Title: NHLRC2 (NHL repeat-containing protein 2) in Homo sapiens (entries 1 to 242 of 726)

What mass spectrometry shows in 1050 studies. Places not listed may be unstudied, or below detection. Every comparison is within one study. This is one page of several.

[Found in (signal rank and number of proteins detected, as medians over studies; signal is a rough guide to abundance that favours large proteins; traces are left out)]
- prostate tumor orthograft (Homo sapiens with Mus musculus) [#240 of 3000 (1 study)]
- endothelial colony forming cells [#430 of 8300 (1 study)]
- mammary xenograft tumor (Homo sapiens with Mus musculus) [#480 of 8100 (1 study)]
- pancreatic stellate cells [#440 of 4200 (1 study)]
- articular chondrocytes [#630 of 7200 (1 study)]
- NCI-H660 cells [#780 of 9500 (1 study)]
- LGG275 astrocytoma cells [#640 of 5300 (1 study)]
- blastocyst [#700 of 5800 (1 study)]
- platelets [#530 of 3100 (7 studies, 190 to 620)]
- blood platelets [#490 of 2600 (4 studies, 420 to 510)]
- VL-17A cells [#770 of 6100 (1 study)]
- MDA-MB-231-LM2 cells [#750 of 5600 (1 study)]
- EGI-1 cells [#780 of 5800 (1 study)]
- SNU-423 cells [#850 of 6600 (1 study)]
- cultured breast cell line [#880 of 6900 (1 study)]
- MAST109 cells [#1000 of 8700 (1 study)]
- iPSC-derived neuronal cells [#950 of 7600 (1 study)]
- left ventricle [#770 of 5000 (5 studies, 760 to 1100)]
- hTERT RPE-1 cells [#920 of 7100 (3 studies, 850 to 930)]
- UPMM2 cells [#600 of 3000 (1 study)]
- heart left ventricle [#730 of 4300 (4 studies, 430 to 890)]
- LM2 cells [#960 of 7400 (1 study)]
- left atrial appendage [#530 of 2200 (1 study)]
- Mast97 cells [#1100 of 8700 (1 study)]
- fibroblasts (Homo sapiens with Murine respirovirus) [#1000 of 7300 (1 study)]
- interventricular septum [#860 of 5400 (1 study)]
- HaCaT cells (Homo sapiens with Human alphaherpesvirus 1) [#890 of 5800 (1 study)]
- SNU-C5 cells (Homo sapiens with Escherichia coli) [#1200 of 9100 (1 study)]
- left atrium [#900 of 5300 (1 study)]
- COR-L24 cells [#1200 of 8500 (1 study)]
- PSN1 cells [#1200 of 8900 (1 study)]
- SNU-C5 cells [#1200 of 8000 (1 study)]
- A673 cells [#1000 of 5900 (2 studies, 920 to 1100)]
- Hs68 cells [#440 of 1200 (1 study)]
- Panc 10.05 cells [#990 of 5500 (1 study)]
- KCNR cells [#1300 of 8700 (1 study)]
- NB1 cells [#1200 of 8300 (2 studies, 720 to 1800)]
- intestinal epithelial cell monolayers [#1000 of 5500 (1 study)]
- LS180 cells [#1400 of 11000 (1 study)]
- A549 cells (Homo sapiens with Simian adenovirus Y25 with Severe acute respiratory syndrome coronavirus 2) [#1100 of 6400 (1 study)]
- right atrium [#1000 of 5200 (2 studies, 940 to 1100)]
- stem cell-derived cardiomyocyte aggregates [#880 of 4000 (1 study)]
- Merkel cell carcinoma xenograft tumor (Homo sapiens with Mus musculus) [#1500 of 11000 (1 study)]
- right ventricle myocardium [#740 of 2600 (1 study)]
- HEK293 Flp-In cells [#1400 of 8400 (1 study)]
- MDA-MB-415 cells [#940 of 4000 (1 study)]
- Hep3B2.1-7 cells [#1200 of 6600 (1 study)]
- peripheral blood mononuclear cells [#1200 of 6300 (3 studies, 1100 to 1300)]
- Ewing sarcoma xenograft tumors (Homo sapiens with Mus musculus) [#1100 of 5600 (1 study)]
- bone marrow mesenchymal stem cells [#1100 of 5500 (2 studies, 240 to 2000)]
- iPSC-derived neural cells [#1400 of 8300 (1 study)]
- 92-1 cells [#830 of 2900 (1 study)]
- giant cell tumor of bone cells [#1300 of 7000 (1 study)]
- Flp-In 293 cells [#1400 of 7700 (1 study)]
- medulloblastoma [#1400 of 7700 (2 studies, 1300 to 1400)]
- tear fluid [#870 of 3000 (5 studies, 660 to 1100)]
- mammary epithelial and breast cancer cell lines [#1000 of 4300 (1 study)]
- iPSC-derived myoblasts [#1200 of 5700 (1 study)]
- K029A cells [#1300 of 6600 (1 study)]
- medulloblastoma tumor [#1500 of 8300 (1 study)]
- cartilage chondrocytes [#940 of 3100 (1 study)]
- D283 Med cells [#1700 of 9600 (1 study)]
- BJ-5ta cells [#1400 of 6400 (1 study)]
- fibroblasts (Homo sapiens with human cytomegalovirus) [#1400 of 6600 (1 study)]
- cervical squamous cell carcinoma cells [#1400 of 6300 (1 study)]
- UPMM3 cells [#990 of 3200 (1 study)]
- iPSC-derived astrocytes (Homo sapiens with JC polyomavirus) [#1500 of 7600 (1 study)]
- SKOV3-IP1 cells [#1400 of 6300 (1 study)]
- iPSC-derived retinal pigment epithelium [#1500 of 7600 (1 study)]
- pancreatic neuroendocrine neoplasm [#1500 of 7000 (1 study)]
- exocrine pancreas [#1300 of 5800 (2 studies, 1000 to 1700)]
- pluripotent stem cell-derived neurons [#1100 of 4100 (1 study)]
- sperm [#1200 of 4500 (6 studies, 570 to 2000)]
- MCF10A cells [#1500 of 7200 (5 studies, 950 to 2700)]
- VCaP cells [#1400 of 6300 (2 studies, 1100 to 1800)]
- intestinal organoid monolayers (Homo sapiens with microbial community) [#1400 of 6300 (1 study)]
- NCI-H929 cells [#1700 of 8500 (1 study)]
- pancreatic cancer cells [#1500 of 7000 (2 studies)]
- Panc-1 cells [#1400 of 6200 (6 studies, 1000 to 2300)]
- glioma stem cells [#1500 of 7000 (3 studies, 1100 to 2600)]
- 2-cell embryo [#1400 of 6100 (1 study)]
- placenta barrier model [#1500 of 7000 (1 study)]
- LS1034 cells [#1600 of 7900 (1 study)]
- OECM-1 cells [#1500 of 6700 (1 study)]
- HPAC cells [#1400 of 6100 (1 study)]
- HEL cells [#1400 of 5500 (1 study)]
- HPAF-II cells [#1300 of 4900 (1 study)]
- MFM223 and MDA-MB-231 cells [#1600 of 6900 (1 study)]
- low-density neutrophils [#1000 of 3100 (1 study)]
- TT cells [#1700 of 8100 (1 study)]
- KM12C cells [#1600 of 6800 (1 study)]
- RPE1 cells [#1200 of 3800 (4 studies, 900 to 1700)]
- cerebral organoids [#1500 of 6100 (7 studies, 790 to 3200)]
- retinal pigment epithelium [#1600 of 7100 (1 study)]
- HEK293A cells [#1300 of 4400 (1 study)]
- low-grade serous ovarian cancer cells [#1100 of 3400 (1 study)]
- A549-hACE2 cells (Homo sapiens with Severe acute respiratory syndrome coronavirus 2) [#1600 of 6700 (1 study)]
- neural stem cells [#1800 of 8400 (2 studies, 1700 to 1900)]
- A549-hACE2 cells [#1600 of 6700 (1 study)]
- Ishikawa cells [#1400 of 5400 (2 studies, 1400 to 1500)]
- medulla oblongata [#1100 of 2900 (1 study)]
- HMy2.C1R cells [#1700 of 7700 (1 study)]
- colorectal cancer organoids [#1600 of 6300 (2 studies, 1200 to 1900)]
- pancreatic duct-like organoids [#1400 of 5200 (2 studies, 1400 to 1500)]
- AsPC-1 cells [#1500 of 5300 (2 studies, 1300 to 1600)]
- HCT-15 cells [#1500 of 5400 (1 study)]
- osteosarcoma cells [#1700 of 7100 (1 study)]
- ovarian clear cell carcinoma cells [#1600 of 6100 (1 study)]
- umbilical vein endothelial cells [#1500 of 5600 (4 studies, 930 to 2500)]
- UPMD2 cells [#1100 of 3200 (1 study)]
- A549 cells (Homo sapiens with Influenza A virus) [#1700 of 7100 (4 studies, 1500 to 1900)]
- SaOS-2 cells [#1500 of 5400 (2 studies, 1200 to 1800)]
- MCF7 and T47D cells [#1700 of 7400 (1 study)]
- OV81.2 cells [#1700 of 7200 (1 study)]
- MUTZ-3 cells [#1300 of 4200 (1 study)]
- KM12SM cells [#1700 of 6700 (1 study)]
- myocardium [#1100 of 2800 (1 study)]
- left ventricle myocardium [#1100 of 2700 (2 studies, 640 to 1500)]
- tumor [#1600 of 6200 (1 study)]
- myotubes [#1400 of 4800 (1 study)]
- patient-derived tumoroids [#1700 of 6600 (1 study)]
- T-REx-293 cells [#1700 of 7100 (2 studies, 1500 to 1900)]
- HCT116 cells [#1600 of 5700 (28 studies, middle half 1300 to 1700)]
- soleus muscle [#1400 of 4700 (2 studies, 950 to 1900)]
- blood [#1200 of 3400 (1 study)]
- WI-38 cells [#1000 of 2500 (1 study)]
- mesenchymal stem cells [#1700 of 6300 (3 studies, 1300 to 2300)]
- SW1463 cells [#1900 of 8600 (1 study)]
- differentiated neural progenitor cells [#1600 of 5900 (1 study)]
- synovial membrane [#1700 of 7000 (1 study)]
- testis [#1600 of 5700 (1 study)]
- double-positive cells [#1600 of 5800 (1 study)]
- enteroids [#1700 of 6300 (1 study)]
- 1BR3-hTERT cells [#1800 of 7400 (1 study)]
- EBC-1 cells [#1800 of 7100 (1 study)]
- CaOV3 cells [#1500 of 5000 (1 study)]
- prostate cancer organoids [#1800 of 7100 (1 study)]
- low-grade serous ovarian carcinoma cell lines [#1600 of 5500 (1 study)]
- HFFF-TERT fibroblasts (Homo sapiens with Vaccinia virus) [#1800 of 6900 (2 studies, 1300 to 2200)]
- aortic smooth muscle cells [#1600 of 5300 (1 study)]
- A549-ACE2 cells (Homo sapiens with Severe acute respiratory syndrome coronavirus 2) [#1600 of 5700 (3 studies, 1600 to 3000)]
- epithelial cells [#1200 of 2900 (1 study)]
- induced neurons [#1800 of 6700 (4 studies, 1700 to 2300)]
- adrenal gland [#1800 of 6900 (2 studies, 1300 to 2300)]
- pancreas [#1500 of 4500 (5 studies, 1200 to 3400)]
- EA.hy926 cells [#1900 of 7900 (2 studies, 1900 to 2000)]
- diffuse intrinsic pontine glioma cells [#1300 of 3800 (1 study)]
- HFFF-TERT fibroblasts [#1800 of 6900 (2 studies, 1400 to 2200)]
- HEK293T cells [#1600 of 5500 (42 studies, middle half 1300 to 2000)]
- MNT-1 cells [#1700 of 5800 (2 studies, 1600 to 1700)]
- colon cancer cells [#1700 of 6100 (1 study)]
- nasal mucosa [#1400 of 4000 (1 study)]
- MRC-5 cells (Homo sapiens with Simian adenovirus Y25 with Severe acute respiratory syndrome coronavirus 2) [#1700 of 5900 (1 study)]
- glioblastoma cells [#1900 of 7200 (3 studies, 1400 to 1900)]
- patient-derived glioblastoma cells [#1400 of 4100 (1 study)]
- A2780 cells [#1900 of 7300 (3 studies, 1900 to 2000)]
- MDA-MB-468 cells [#1700 of 6200 (4 studies, 1300 to 2300)]
- olfactory mucosa [#1300 of 3300 (1 study)]
- infrarenal aorta [#1100 of 2300 (1 study)]
- SH-SY5Y cells [#1900 of 7300 (14 studies, middle half 1700 to 2100)]
- HFFF2 cells [#1800 of 6700 (1 study)]
- LNCaP-abl cells [#970 of 1900 (1 study)]
- HAP1 cells [#1900 of 7100 (11 studies, middle half 1400 to 2100)]
- H460 cells [#1800 of 6500 (1 study)]
- cardiac organoids [#1600 of 5200 (2 studies, 1400 to 1900)]
- SK-MEL-28 cells [#2400 of 11000 (1 study)]
- 1321N1 cells [#2400 of 11000 (1 study)]
- osteoblasts [#1900 of 7100 (1 study)]
- iPSC-derived dopaminergic neurons [#2200 of 8800 (1 study)]
- right atrial appendage [#1400 of 3900 (1 study)]
- H9 embryonic stem cells [#1600 of 4600 (1 study)]
- mesangial cells [#1900 of 6800 (1 study)]
- HCCLM3 cells [#1800 of 5800 (1 study)]
- thrombus [#810 of 1200 (1 study)]
- HaCaT cells [#1800 of 5800 (5 studies, 920 to 2700)]
- midbrain organoids [#1500 of 4400 (2 studies)]
- H441 cells [#2000 of 7700 (2 studies, 1500 to 2600)]
- Ewing sarcoma cells [#2000 of 7300 (1 study)]
- GSC456 glioblastoma stem cells [#2000 of 7000 (1 study)]
- lung [#1600 of 4600 (6 studies, 1200 to 2400)]
- urothelial cells [#2000 of 7500 (1 study)]
- urothelial cells (Homo sapiens with BK polyomavirus) [#2000 of 7500 (1 study)]
- germinal vesicle oocytes [#1800 of 6000 (1 study)]
- MDA-MB-231 cells [#1600 of 4900 (30 studies, middle half 1300 to 2000)]
- neural progenitor cells [#2000 of 7300 (3 studies, 1600 to 2100)]
- Capan-2 cells [#1400 of 3700 (2 studies, 1300 to 1600)]
- A549-ACE2 cells [#1800 of 5700 (3 studies, 1600 to 3100)]
- SW620 cells [#2000 of 6800 (3 studies, 1900 to 2100)]
- bronchoalveolar lavage fluid [#1000 of 1800 (3 studies, 110 to 1500)]
- LPS141 cells [#1900 of 6600 (1 study)]
- THP-1 macrophages (Homo sapiens with Vaccinia virus) [#2000 of 7200 (1 study)]
- HMC3 cells [#2100 of 8100 (2 studies, 1200 to 3100)]
- HT-29 cells [#2200 of 8300 (4 studies, 2000 to 2800)]
- carotid artery [#1100 of 2200 (1 study)]
- skeletal muscle [#1100 of 2300 (12 studies, middle half 1000 to 1300)]
- limbal epithelial stem cells [#1500 of 4100 (1 study)]
- occipital artery [#1500 of 4200 (1 study)]
- RKO cells [#1800 of 5600 (8 studies, middle half 1700 to 1900)]
- colon organoids [#1800 of 5400 (2 studies, 1300 to 2300)]
- Jurkat cells [#2000 of 6700 (12 studies, middle half 1600 to 2400)]
- SK-BR-3 cells [#1800 of 5600 (3 studies, 1000 to 3500)]
- pancreatic islets [#1700 of 4700 (3 studies, 1600 to 1900)]
- heart [#1300 of 2800 (5 studies, 1100 to 1400)]
- U2OS cells [#1700 of 5200 (18 studies, middle half 1400 to 2100)]
- QBI-293 cells [#2000 of 7000 (1 study)]
- GP2d cells [#1900 of 6200 (1 study)]
- HEK293 cells [#1900 of 6000 (46 studies, middle half 1500 to 2100)]
- BT-549 cells [#2000 of 7000 (3 studies, 1800 to 2800)]
- JeKo-1 cells [#1800 of 5500 (1 study)]
- cholangiocytes [#2100 of 7500 (1 study)]
- MRC-5 cells [#1700 of 4700 (2 studies)]
- HFFF-TERT fibroblasts (Homo sapiens with Human betaherpesvirus 5) [#2100 of 7000 (2 studies, 1800 to 2300)]
- UM-UC-3 cells [#1600 of 4100 (2 studies, 1100 to 2000)]
- A375 cells [#1900 of 6000 (13 studies, middle half 1400 to 2200)]
- bronchial epithelial cells (Homo sapiens with Severe acute respiratory syndrome coronavirus 2) [#1800 of 5400 (1 study)]
- subcutaneous adipose tissue [#1700 of 4800 (2 studies, 780 to 2700)]
- synovial fibroblasts [#1900 of 6000 (1 study)]
- bronchial epithelial cells [#1700 of 4600 (2 studies, 1500 to 1900)]
- NCI-H292 cells [#1900 of 6000 (1 study)]
- U-87 MG cells [#2200 of 7900 (2 studies, 1900 to 2500)]
- dental pulp stem cells [#1700 of 4400 (1 study)]
- thoracic aorta [#2100 of 6800 (1 study)]
- A549 cells [#2000 of 6500 (24 studies, middle half 1600 to 2300)]
- metastatic pancreatic ductal adenocarcinoma tumor [#2100 of 7000 (1 study)]
- BT-474 cells [#1900 of 5800 (4 studies, 1600 to 2800)]
- prostate [#1300 of 2500 (3 studies, 1200 to 2400)]
- SK-MEL-147 cells [#2300 of 8000 (1 study)]
- neurons [#1900 of 5800 (1 study)]
- brain organoids (Homo sapiens with Oropouche virus) [#1800 of 5200 (1 study)]
- A549 cells (Homo sapiens with Influenza B virus) [#1900 of 5300 (1 study)]
- PANC-1 and stellate cell co-culture [#1200 of 2200 (1 study)]
- lentoid bodies [#2400 of 8700 (1 study)]
- T-ALL cells [#2200 of 7500 (1 study)]
- U1 cells (Homo sapiens with Human immunodeficiency virus 1) [#2000 of 6400 (1 study)]
- TIG-3 cells [#2100 of 6700 (1 study)]
- aortic valve [#1600 of 3800 (1 study)]
- lymphoma cell lines [#2500 of 9100 (1 study)]
- H1299 cells [#2200 of 7500 (2 studies)]
- gingival crevicular fluid (Homo sapiens with microbial community) [#1300 of 2500 (1 study)]
- SW1990 cells [#2200 of 7000 (1 study)]
- placenta [#1000 of 1600 (1 study)]
- 293T cells (Homo sapiens with Severe acute respiratory syndrome coronavirus 2) [#2200 of 7600 (1 study)]